Cytochrome c oxidase assembly protein COX14 (COX14) in Homo sapiens

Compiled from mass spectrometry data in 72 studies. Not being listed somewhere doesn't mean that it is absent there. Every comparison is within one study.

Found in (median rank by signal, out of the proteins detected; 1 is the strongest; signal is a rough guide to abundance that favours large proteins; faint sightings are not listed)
- SW1463 cells — #1500 of 8600 (1 study)
- iPSC-derived dopaminergic neurons — #2500 of 8800 (1 study)
- A549 cells (Homo sapiens with Influenza A virus) — #2900 of 8800 (2 studies, 1500 to 4400)
- GAMG cells — #2500 of 6600 (1 study)
- anterior lens capsule — #2400 of 5500 (1 study)
- MCF-7 cells — #2700 of 6400 (5 studies, 1700 to 5800)
- Huh7 cells (Homo sapiens with Severe acute respiratory syndrome coronavirus 2) — #2600 of 5900 (2 studies, 2400 to 2700)
- renal proximal tubular epithelial cells — #2800 of 6400 (1 study)
- proximal tubular epithelial cells — #2900 of 6400 (1 study)
- right atrial appendage — #2300 of 3900 (1 study)
- cardiac organoids — #3000 of 6600 (1 study)
- renal proximal tubular epithelial cells (Homo sapiens with BK polyomavirus) — #2900 of 6400 (1 study)
- 293T cells — #3300 of 7600 (1 study)
- 22Rv1 cells — #3300 of 7000 (2 studies, 2300 to 4200)
- HK-2 cells (Homo sapiens with Severe acute respiratory syndrome coronavirus 2) — #2600 of 4300 (1 study)
- 293T cells (Homo sapiens with Severe acute respiratory syndrome coronavirus 2) — #3400 of 7600 (1 study)
- A549-ACE2 cells — #3200 of 6300 (1 study)
- iPSC-derived neuronal cells — #3600 of 7600 (1 study)
- MCF7 and T47D cells — #3600 of 7400 (1 study)
- prostate cancer organoids — #3600 of 7100 (1 study)
- Hs 578T cells — #3200 of 5800 (1 study)
- HT-1080 cells — #3700 of 6900 (2 studies, 2500 to 4900)
- prefrontal cortex — #4200 of 8500 (1 study)
- Merkel cell carcinoma xenograft tumor (Homo sapiens with Mus musculus) — #4700 of 11000 (1 study)
- A549-ACE2 cells (Homo sapiens with Severe acute respiratory syndrome coronavirus 2) — #3700 of 6300 (1 study)
- RKO cells — #3600 of 5900 (1 study)
- induced pluripotent stem cells — #4400 of 8700 (2 studies)
- LNCaP cells — #3900 of 6500 (2 studies, 3800 to 4100)
- AGS cells — #4000 of 6500 (2 studies, 3100 to 4800)
- PSN1 cells — #4700 of 8900 (1 study)
- HCT116 cells — #4400 of 7800 (2 studies, 3300 to 5500)
- N/TERT-1 keratinocytes — #4100 of 6900 (1 study)
- LNCaP AI cells — #4100 of 6700 (1 study)
- BE(2)-C cells — #4400 of 7400 (1 study)
- ovarian clear cell carcinoma cells — #4000 of 6100 (1 study)
- THP-1 cells — #4000 of 6000 (1 study)
- SW480 cells — #4400 of 7500 (2 studies, 3200 to 5700)
- A375 cells — #4900 of 9000 (1 study)
- retinal pigment epithelium — #4400 of 7100 (1 study)
- kidney tubular epithelial cells — #5000 of 9200 (1 study)
- HepG2 cells — #4800 of 8400 (4 studies, 3200 to 5500)
- IMR-90 cells — #4800 of 8500 (1 study)
- MDA-MB-468 cells — #4300 of 6700 (1 study)
- A549 cells — #4800 of 8100 (5 studies, 3200 to 5500)
- MIA PaCa-2 cells — #4900 of 8600 (1 study)
- HAP1 cells — #4400 of 6700 (2 studies, 4000 to 4900)
- HEK293 cells — #4900 of 7700 (5 studies, 3700 to 5000)
- AsPC-1 cells — #4600 of 6700 (1 study)
- SK-MEL-2 cells — #4500 of 6600 (1 study)
- glioma stem cells — #4700 of 7000 (1 study)
- SH-SY5Y cells — #4900 of 7500 (1 study)
- DAOY cells — #4800 of 7000 (1 study)
- colorectal tumor — #5800 of 10000 (1 study)
- BT-20 cells — #5200 of 8100 (1 study)

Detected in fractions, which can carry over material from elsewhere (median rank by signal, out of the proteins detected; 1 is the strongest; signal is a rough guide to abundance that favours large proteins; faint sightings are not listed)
- U2OS cells, mitochondria-enriched membranes — #960 of 3900 (1 study)
- HEK293T cells, mitochondria — #860 of 2900 (1 study)
- glioblastoma cells, mitochondria-associated membranes — #2000 of 7500 (1 study)

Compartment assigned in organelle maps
- mitochondrion — NCI-H1975 cells, MRC-5 cells, fibroblasts
- mitochondrial membrane — HCC827 cells, MCF7 cells, NCI-H322 cells, U251 cells

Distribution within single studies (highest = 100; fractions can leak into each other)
- thyroid cancer cells 100, pancreas cancer cell lines 86, upper aerodigestive tract cancer cell lines 77, soft tissue cancer cell lines 65, down to esophagus cancer cell lines 46
- SK-BR-3 cells 100, MCF7 cells 97, LCC2 cells 85, BT-549 cells 67, down to HCC1187 cells 51
- MCF7 cells 100, T47D cells 85, BT-20 cells 71, HCC1419 cells 67, down to HCC38 cells 52
- COG-LL-394h cells 100, COG-LL-402h cells 81, Kasumi-10 cells 78, MN-60 cells 73, down to NALL-1 cells 27
- fractions of MDA-MB-231 cells: motile vesicles 100, blebbisomes 78, large extracellular vesicles 15

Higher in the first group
- gefitinib-resistant HCC827/GR vs parental HCC827, in human HCC827 lung adenocarcinoma cells: 1.9x (n=3)
- Inflachromene (5 days) vs untreated, in proliferative early-passage human IMR90 lung fibroblasts: 1.7x (n=3)
- DMAG-17 (3 days) vs untreated, in proliferative early-passage human IMR90 lung fibroblasts: 1.6x (n=3)
- replicative senescence vs proliferative cells, in human IMR90 lung fibroblasts: quantified only in Senescent (n=4)
- day 10 vs day 0 of neuronal differentiation, in H9 human embryonic stem cells differentiating into induced neurons by NGN2 induction: 1.4x (n=2)
- day 12 vs day 0 of neuronal differentiation, in H9 human embryonic stem cells differentiating into induced neurons by NGN2 induction: 1.5x (n=2)
- long-term estrogen deprivation vs parental regular medium, in human MCF7 breast cancer cells: 1.7x (n=3)
- wild-type FLI1 overexpression vs empty vector, in human MEG-01 megakaryoblastic cells: 1.6x (n=4)
- PMA-differentiated M0 macrophages vs undifferentiated THP-1 monocytes, in PMA-differentiated human THP-1 macrophages vs human THP-1 cells: 4.9x (n=3)

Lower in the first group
- STBD1 siRNA knockdown vs control siRNA, in human clear cell renal cell carcinoma (ccRCC) cell line cells: 2x (n=3)
- elesclomol with CuCl2 vs vehicle (DMSO), in human HT-1080 fibrosarcoma cells: 1.5x (n=3)
- iPSC 201B7 vs parental dermal fibroblasts, in human induced pluripotent stem cells 201B7 vs human dermal fibroblasts HDF1388 in culture: 1.7x (n=3)
- 10 nM R1881 vs ethanol vehicle, in human LNCaP cells grown in charcoal-stripped serum medium: 1.6x (n=3)
- 12 h after enzymatic dissociation vs undissociated monolayer, in human induced pluripotent stem cell-derived retinal pigment epithelium monolayers: 1.4x (n=3)

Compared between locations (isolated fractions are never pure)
- MoVes vs small EVs, in extracellular vesicles from human MDA-MB-231 breast cancer cells: quantified only in MoVes (n=3)